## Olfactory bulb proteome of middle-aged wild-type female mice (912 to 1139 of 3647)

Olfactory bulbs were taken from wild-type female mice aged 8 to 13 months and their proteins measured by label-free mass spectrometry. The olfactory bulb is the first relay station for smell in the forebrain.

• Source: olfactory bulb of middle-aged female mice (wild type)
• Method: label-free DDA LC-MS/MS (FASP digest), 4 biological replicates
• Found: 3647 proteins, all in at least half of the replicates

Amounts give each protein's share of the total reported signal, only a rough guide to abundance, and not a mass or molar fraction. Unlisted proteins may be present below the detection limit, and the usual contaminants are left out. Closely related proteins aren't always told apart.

912. Ddx1, ATP-dependent RNA helicase DDX1  130 ppm
913. Sf3a3, Splicing factor 3A subunit 3  130 ppm
914. Ddx17, Probable ATP-dependent RNA helicase DDX17  130 ppm
915. Fubp1, Far upstream element-binding protein 1  130 ppm
916. Rasa3, Ras GTPase-activating protein 3  130 ppm
917. Ppp1cc, Serine/threonine-protein phosphatase PP1-gamma catalytic subunit  130 ppm
918. Tcea1, Transcription elongation factor A protein 1  130 ppm
919. Mobp, Myelin-associated oligodendrocyte basic protein  130 ppm
920. Copa, Coatomer subunit alpha  130 ppm
921. Eif1, Eukaryotic translation initiation factor 1  130 ppm, seen in 3 of 4
922. Dpysl3, Dihydropyrimidinase-related protein 3  130 ppm
923. Akr7a2, Aflatoxin B1 aldehyde reductase member 2  130 ppm
924. Idh1, Isocitrate dehydrogenase [NADP] cytoplasmic  130 ppm
925. Cadps, Calcium-dependent secretion activator 1  130 ppm
926. Ppp1r1b, Protein phosphatase 1 regulatory subunit 1B  130 ppm
927. Cep170, Centrosomal protein of 170 kDa  130 ppm
928. Sacm1l, Phosphatidylinositol-3-phosphatase SAC1  130 ppm
929. Cul3, Cullin-3  130 ppm
930. Erp44, Endoplasmic reticulum resident protein 44  130 ppm
931. Rab3b, Ras-related protein Rab-3B  130 ppm
932. Rpl36a, Large ribosomal subunit protein eL42  130 ppm
933. Aftph, Aftiphilin  130 ppm
934. Psmd1, 26S proteasome non-ATPase regulatory subunit 1  130 ppm
935. Gpr158, Metabotropic glycine receptor  130 ppm
936. Sv2c, Synaptic vesicle glycoprotein 2C  130 ppm
937. Atp11c, Phospholipid-transporting ATPase 11C  130 ppm
938. Marcks, Myristoylated alanine-rich C-kinase substrate  130 ppm
939. Tagln, Transgelin  130 ppm
940. Thop1, Thimet oligopeptidase  130 ppm
941. Rab5a, Ras-related protein Rab-5A  130 ppm
942. Slc12a5, Solute carrier family 12 member 5  130 ppm
943. Iars2, Isoleucine--tRNA ligase, mitochondrial  130 ppm
944. Eif4a1, Eukaryotic initiation factor 4A-I  120 ppm
945. Atp5f1e, ATP synthase F(1) complex subunit epsilon, mitochondrial  120 ppm
946. Rpn1, Dolichyl-diphosphooligosaccharide--protein glycosyltransferase subunit 1  120 ppm
947. Ahcyl2, Putative adenosylhomocysteinase 3  120 ppm
948. Ppfia3, Liprin-alpha-3  120 ppm
949. Hnrnph2, Heterogeneous nuclear ribonucleoprotein H2  120 ppm
950. Ehd3, EH domain-containing protein 3  120 ppm
951. Ppa1, Inorganic pyrophosphatase  120 ppm
952. Sec14l2, SEC14-like protein 2  120 ppm
953. Camsap3, Calmodulin-regulated spectrin-associated protein 3  120 ppm
954. Hnrnpl, Heterogeneous nuclear ribonucleoprotein L  120 ppm
955. Kpna1, Importin subunit alpha-5  120 ppm
956. Cops3, COP9 signalosome complex subunit 3  120 ppm
957. Dcps, m7GpppX diphosphatase  120 ppm
958. Nme1, Nucleoside diphosphate kinase A  120 ppm
959. Atg3, Ubiquitin-like-conjugating enzyme ATG3  120 ppm
960. Psmd11, 26S proteasome non-ATPase regulatory subunit 11  120 ppm
961. Adrm1, Proteasomal ubiquitin receptor ADRM1  120 ppm
962. Brk1, Protein BRICK1  120 ppm
963. Ptgr3, Prostaglandin reductase-3  120 ppm
964. Ptpa, Serine/threonine-protein phosphatase 2A activator  120 ppm
965. Pcnp, PEST proteolytic signal-containing nuclear protein  120 ppm
966. Psmc3, 26S proteasome regulatory subunit 6A  120 ppm
967. Ctnna1, Catenin alpha-1  120 ppm
968. Chga, Chromogranin-A  120 ppm
969. Rpl7a, Large ribosomal subunit protein eL8  120 ppm
970. Higd1a, HIG1 domain family member 1A, mitochondrial  120 ppm
971. Afg3l2, Mitochondrial inner membrane m-AAA protease component AFG3L2  120 ppm
972. Spr, Sepiapterin reductase  120 ppm
973. Rab1b, Ras-related protein Rab-1B  120 ppm
974. Rab10, Ras-related protein Rab-10  120 ppm
975. Sbf1, Myotubularin-related protein 5  120 ppm
976. Timm8a1, Mitochondrial import inner membrane translocase subunit Tim8 A  120 ppm
977. Hgs, Hepatocyte growth factor-regulated tyrosine kinase substrate  120 ppm
978. Cpe, Carboxypeptidase E  120 ppm
979. Gng3, Guanine nucleotide-binding protein G(I)/G(S)/G(O) subunit gamma-3  120 ppm
980. Septin7, Septin  120 ppm
981. Hdgf, Hepatoma-derived growth factor  120 ppm
982. Ndufs3, NADH dehydrogenase [ubiquinone] iron-sulfur protein 3, mitochondrial  120 ppm
983. Hook3, Protein Hook homolog 3  120 ppm
984. Vapa, Vesicle-associated membrane protein-associated protein A  120 ppm
985. Prnp, Major prion protein  120 ppm
986. Myo6, Unconventional myosin-VI  120 ppm
987. Prxl2a, Peroxiredoxin-like 2A  120 ppm
988. G3bp2, Ras GTPase-activating protein-binding protein 2  120 ppm
989. Tcaf1, TRPM8 channel-associated factor 1  120 ppm, seen in 3 of 4
990. Dnpep, Aspartyl aminopeptidase  120 ppm
991. Prpf8, Pre-mRNA-processing-splicing factor 8  120 ppm
992. Mpc1, Mitochondrial pyruvate carrier 1  120 ppm
993. Srsf5, Serine/arginine-rich splicing factor 5  120 ppm
994. Sh3gl1, Endophilin-A2  120 ppm
995. Bpnt1, 3'(2'),5'-bisphosphate nucleotidase 1  110 ppm
996. Cfl2, Cofilin-2  110 ppm
997. Ermn, Ermin  110 ppm
998. Grpel1, GrpE protein homolog 1, mitochondrial  110 ppm
999. Abr, Active breakpoint cluster region-related protein  110 ppm
1000. Ranbp3, Ran-binding protein 3  110 ppm
1001. Gabra1, Gamma-aminobutyric acid receptor subunit alpha-1  110 ppm
1002. Rpl35, Large ribosomal subunit protein uL29  110 ppm
1003. Tfg, TFG protein  110 ppm
1004. Slc2a1, Solute carrier family 2, facilitated glucose transporter member 1  110 ppm
1005. Q8C3W1, Uncharacterized protein C1orf198 homolog  110 ppm
1006. Acot11, Acyl-coenzyme A thioesterase 11  110 ppm
1007. Vcl, Vinculin  110 ppm
1008. Txnrd1, Thioredoxin reductase 1, cytoplasmic  110 ppm
1009. Skt, Sickle tail protein  110 ppm
1010. Gart, Trifunctional purine biosynthetic protein adenosine-3  110 ppm
1011. Txn, Thioredoxin  110 ppm
1012. Pspc1, Paraspeckle component 1  110 ppm
1013. Lonp1, Lon protease homolog, mitochondrial  110 ppm
1014. Eif4g1, Eukaryotic translation initiation factor 4 gamma 1  110 ppm
1015. Map4, Microtubule-associated protein 4  110 ppm
1016. Clip2, CAP-Gly domain-containing linker protein 2  110 ppm
1017. Cacnb4, Voltage-dependent L-type calcium channel subunit beta-4  110 ppm
1018. Aqp4, Aquaporin-4  110 ppm
1019. Psmd6, 26S proteasome non-ATPase regulatory subunit 6  110 ppm
1020. Lrp1, Prolow-density lipoprotein receptor-related protein 1  110 ppm
1021. Nacad, NAC-alpha domain-containing protein 1  110 ppm
1022. Gmps, GMP synthase [glutamine-hydrolyzing]  110 ppm
1023. Rcn2, Reticulocalbin-2  110 ppm
1024. Trp53i11, Tumor protein p53-inducible protein 11  110 ppm
1025. Gng13, Guanine nucleotide-binding protein G(I)/G(S)/G(O) subunit gamma-13  110 ppm
1026. Stx1a, Syntaxin-1A  110 ppm
1027. Pdcd5, Programmed cell death protein 5  110 ppm
1028. Psmb6, Proteasome subunit beta type-6  110 ppm
1029. Hnrnpll, Heterogeneous nuclear ribonucleoprotein L-like  110 ppm
1030. Pa2g4, Proliferation-associated protein 2G4  110 ppm
1031. Acad9, Complex I assembly factor ACAD9, mitochondrial  110 ppm
1032. Coa6, Cytochrome c oxidase assembly factor 6 homolog  110 ppm
1033. Aimp1, Aminoacyl tRNA synthase complex-interacting multifunctional protein 1  110 ppm
1034. Pacsin2, Protein kinase C and casein kinase substrate in neurons protein 2  110 ppm
1035. Ppm1a, Protein phosphatase 1A  110 ppm
1036. Flna, Filamin-A  110 ppm
1037. Camsap2, Calmodulin-regulated spectrin-associated protein 2  110 ppm
1038. Gpd1, Glycerol-3-phosphate dehydrogenase [NAD(+)], cytoplasmic  110 ppm
1039. Atad3a, ATPase family AAA domain-containing protein 3A  110 ppm
1040. Dynlrb1, Dynein light chain roadblock-type 1  110 ppm
1041. Ak3, GTP:AMP phosphotransferase AK3, mitochondrial  110 ppm
1042. Cadm4, Cell adhesion molecule 4  110 ppm
1043. Bsg, Basigin  110 ppm
1044. Chmp5, Charged multivesicular body protein 5  110 ppm
1045. Htatsf1, 17S U2 SnRNP complex component HTATSF1  110 ppm
1046. Mccc2, Methylcrotonoyl-CoA carboxylase beta chain, mitochondrial  110 ppm
1047. Kcnd2, A-type voltage-gated potassium channel KCND2  110 ppm
1048. Nlgn2, Neuroligin-2  110 ppm
1049. Strn4, Striatin-4  110 ppm
1050. Acsl6, Long-chain-fatty-acid--CoA ligase 6  110 ppm
1051. Sez6l2, Seizure 6-like protein 2  110 ppm
1052. Ndufb5, NADH dehydrogenase [ubiquinone] 1 beta subcomplex subunit 5, mitochondrial  100 ppm
1053. Dazap1, DAZ-associated protein 1  100 ppm
1054. Numb, Protein numb homolog  100 ppm
1055. Sh3glb2, Endophilin-B2  100 ppm
1056. Eps15l1, Epidermal growth factor receptor substrate 15-like 1  100 ppm
1057. Shank3, SH3 and multiple ankyrin repeat domains protein 3  100 ppm
1058. Dctn4, Dynactin subunit 4  100 ppm
1059. Hmgcl, Hydroxymethylglutaryl-CoA lyase, mitochondrial  100 ppm
1060. Pfdn1, Prefoldin subunit 1  100 ppm
1061. Hibch, 3-hydroxyisobutyryl-CoA hydrolase, mitochondrial  100 ppm
1062. Sptb, Spectrin beta chain, erythrocytic  100 ppm
1063. Guk1, Guanylate kinase  100 ppm
1064. Ndufa1, NADH dehydrogenase [ubiquinone] 1 alpha subcomplex subunit 1  100 ppm
1065. Impact, Protein IMPACT  100 ppm
1066. Atcay, Caytaxin  100 ppm
1067. Ndufa5, NADH dehydrogenase [ubiquinone] 1 alpha subcomplex subunit 5  100 ppm
1068. Cep170b, Centrosomal protein of 170 kDa protein B  100 ppm
1069. Apmap, Adipocyte plasma membrane-associated protein  100 ppm
1070. Grin2b, Glutamate receptor ionotropic, NMDA 2B  100 ppm
1071. Aco1, Cytoplasmic aconitate hydratase  100 ppm
1072. Scamp5, Secretory carrier-associated membrane protein 5  100 ppm
1073. Prrc2c, Protein PRRC2C  100 ppm
1074. Psmc6, 26S proteasome regulatory subunit 10B  100 ppm
1075. Wdr47, WD repeat-containing protein 47  100 ppm
1076. Psma6, Proteasome subunit alpha type-6  100 ppm
1077. Cyria, CYFIP-related Rac1 interactor A  100 ppm
1078. Dip2b, Disco-interacting protein 2 homolog B  100 ppm
1079. Rph3a, Rabphilin-3A  100 ppm
1080. Hnrnpf, Heterogeneous nuclear ribonucleoprotein F  100 ppm
1081. Rars1, Arginine--tRNA ligase, cytoplasmic  100 ppm
1082. Tomm22, Mitochondrial import receptor subunit TOM22 homolog  99 ppm
1083. Rpl10a, Large ribosomal subunit protein uL1  99 ppm
1084. Ccsap, Centriole, cilia and spindle-associated protein  99 ppm
1085. Rbmxl1, RNA binding motif protein, X-linked-like-1  99 ppm, seen in 3 of 4
1086. Ablim1, Actin-binding LIM protein 1  99 ppm
1087. Fam136a, Protein FAM136A  99 ppm
1088. Chchd2, Coiled-coil-helix-coiled-coil-helix domain-containing protein 2  98 ppm
1089. Camk2g, Calcium/calmodulin-dependent protein kinase type II subunit gamma  98 ppm
1090. Bphl, Serine hydrolase BPHL  98 ppm
1091. Fus, RNA-binding protein FUS  98 ppm
1092. Cisd3, CDGSH iron-sulfur domain-containing protein 3, mitochondrial  98 ppm
1093. Farsa, Phenylalanine--tRNA ligase alpha subunit  98 ppm
1094. Specc1, Cytospin-B  98 ppm
1095. Necap1, Adaptin ear-binding coat-associated protein 1  98 ppm
1096. Uba5, Ubiquitin-like modifier-activating enzyme 5  97 ppm
1097. Anks1b, Ankyrin repeat and sterile alpha motif domain-containing protein 1B  97 ppm
1098. Rpl35a, Large ribosomal subunit protein eL33  97 ppm
1099. Psmb1, Proteasome subunit beta type-1  96 ppm
1100. Pdia4, Protein disulfide-isomerase A4  96 ppm
1101. Hsd17b10, 3-hydroxyacyl-CoA dehydrogenase type-2  96 ppm
1102. Snrnp200, U5 small nuclear ribonucleoprotein 200 kDa helicase  96 ppm
1103. Snx5, Sorting nexin-5  96 ppm
1104. Rps16, Small ribosomal subunit protein uS9  96 ppm
1105. Ptpn11, Tyrosine-protein phosphatase non-receptor type 11  96 ppm
1106. Thrap3, Thyroid hormone receptor-associated protein 3  95 ppm
1107. Kifap3, Kinesin-associated protein 3  95 ppm
1108. Alg2, Alpha-1,3/1,6-mannosyltransferase ALG2  95 ppm
1109. Me2, NAD-dependent malic enzyme, mitochondrial  95 ppm
1110. Pgd, 6-phosphogluconate dehydrogenase, decarboxylating  95 ppm
1111. Cmpk2, UMP-CMP kinase 2, mitochondrial  95 ppm
1112. Rpl22, Large ribosomal subunit protein eL22  95 ppm
1113. Igsf21, Immunoglobulin superfamily member 21  95 ppm
1114. Ythdc1, YTH domain-containing protein 1  95 ppm
1115. Dmwd, Dystrophia myotonica WD repeat-containing protein  95 ppm
1116. Usp14, Ubiquitin carboxyl-terminal hydrolase 14  95 ppm
1117. Mtdh, Protein LYRIC  95 ppm
1118. Ruvbl1, RuvB-like 1  95 ppm
1119. Rab3gap1, Rab3 GTPase-activating protein catalytic subunit  94 ppm
1120. Terf2ip, Telomeric repeat-binding factor 2-interacting protein 1  94 ppm
1121. Atp8a1, Phospholipid-transporting ATPase IA  94 ppm
1122. Ddrgk1, DDRGK domain-containing protein 1  94 ppm
1123. Amer2, APC membrane recruitment protein 2  94 ppm
1124. Ctbp1, C-terminal-binding protein 1  94 ppm
1125. Apoa2, Apolipoprotein A-II  94 ppm
1126. Pcbp2, Poly(rC)-binding protein 2  94 ppm
1127. Snx6, Sorting nexin-6  94 ppm
1128. Ak4, Adenylate kinase 4, mitochondrial  94 ppm
1129. Nap1l4, Nucleosome assembly protein 1-like 4  94 ppm
1130. Fau, Ubiquitin-like FUBI-ribosomal protein eS30 fusion protein  94 ppm
1131. Stx7, Syntaxin-7  94 ppm
1132. Gap43, Neuromodulin  93 ppm
1133. Mtss2, Protein MTSS 2  93 ppm
1134. Eif3g, Eukaryotic translation initiation factor 3 subunit G  93 ppm
1135. Snrpe, Small nuclear ribonucleoprotein E  93 ppm
1136. Xrcc1, DNA repair protein XRCC1  92 ppm, seen in 3 of 4
1137. Atp5mk, ATP synthase F(0) complex subunit k, mitochondrial  92 ppm
1138. Arpc2, Actin-related protein 2/3 complex subunit 2  92 ppm
1139. Adsl, Adenylosuccinate lyase  92 ppm